Rattus norvegicus 2',5'-phosphodiesterase 12 (Pde12)

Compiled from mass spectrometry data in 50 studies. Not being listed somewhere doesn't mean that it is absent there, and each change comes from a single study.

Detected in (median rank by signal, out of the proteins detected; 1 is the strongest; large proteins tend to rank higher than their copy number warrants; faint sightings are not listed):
- cultured neuronal cells  rank 770 of 6300 (1 study)
- cardiomyocytes  rank 1300 of 3500 (2 studies, 970 to 1700)
- INS-1E cells  rank 2000 of 6300 (2 studies, 1400 to 2500)
- INS-1 832/13 cells  rank 1500 of 3200 (1 study)
- bone marrow mesenchymal stromal cells  rank 2500 of 7300 (1 study)
- RCS cells  rank 1800 of 3400 (1 study)
- spinal cord  rank 2600 of 6200 (3 studies, 1600 to 2900)
- primitive heart tube  rank 2800 of 7100 (1 study)
- heart left ventricle  rank 1900 of 3300 (1 study)
- cerebellar white matter  rank 2400 of 4900 (1 study)
- kidney  rank 2400 of 5100 (5 studies, 1600 to 3500)
- cerebellum molecular layer  rank 2500 of 5100 (1 study)
- heart primordium  rank 3100 of 7200 (1 study)
- lateral septum  rank 2200 of 3800 (1 study)
- R28 cells  rank 2400 of 4200 (1 study)
- liver  rank 2400 of 4100 (5 studies, 1900 to 3200)
- cortical neurons  rank 2600 of 4700 (1 study)
- right atrium  rank 2900 of 5700 (1 study)
- PC12 cells  rank 2400 of 3900 (1 study)
- right ventricle  rank 2800 of 5300 (1 study)
- left atrium  rank 2900 of 5600 (1 study)
- medial amygdala  rank 2700 of 4500 (1 study)
- thymus  rank 2500 of 3800 (1 study)
- oligodendrocyte precursor cells  rank 2400 of 3400 (1 study)
- prostate  rank 2500 of 3900 (1 study)
- NR8383 cells  rank 3200 of 6000 (1 study)
- frontal cortex  rank 3400 of 6700 (1 study)
- kidney tubules  rank 3200 of 5900 (1 study)
- Sertoli cells  rank 2800 of 4400 (1 study)
- left ventricle  rank 3100 of 5400 (1 study)
- atrial cardiomyocytes  rank 2800 of 4400 (1 study)
- INS-1 cells  rank 3100 of 5000 (1 study)
- submandibular gland  rank 3000 of 4700 (1 study)
- trigeminal ganglion  rank 3100 of 4800 (1 study)
- heart  rank 3300 of 5400 (4 studies, 2400 to 4300)
- glomerulus  rank 3600 of 6200 (1 study)
- lung  rank 3400 of 5100 (3 studies, 1400 to 5800)
- hippocampus  rank 4300 of 8000 (3 studies, 2900 to 4700)
- testis  rank 3800 of 5600 (1 study)
- neurointermediate lobe of pituitary  rank 4400 of 7400 (2 studies, 4000 to 4800)

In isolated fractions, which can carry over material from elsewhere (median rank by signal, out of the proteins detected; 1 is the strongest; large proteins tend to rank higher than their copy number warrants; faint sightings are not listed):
- INS-1E cells, cytoplasm  rank 1600 of 6800 (1 study)

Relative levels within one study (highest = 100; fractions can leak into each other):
- fractions of INS-1E cells: cytoplasm 100, whole 49, membranes 37, nucleus 10

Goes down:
- bronchopulmonary dysplasia model with vehicle vs sham, in lungs of neonatal rats: quantified only in Sham (n=6)

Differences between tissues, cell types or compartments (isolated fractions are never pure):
- membrane fraction vs total lysate, in Rattus norvegicus INS-1E cells: 1.6x lower (n=3)
- nucleus vs total lysate, in Rattus norvegicus INS-1E cells: 5.2x lower (n=3)
- lung vs kidney, in Rattus norvegicus: 2x lower (n=4)
- testis vs kidney, in Rattus norvegicus: 2.1x lower (n=4)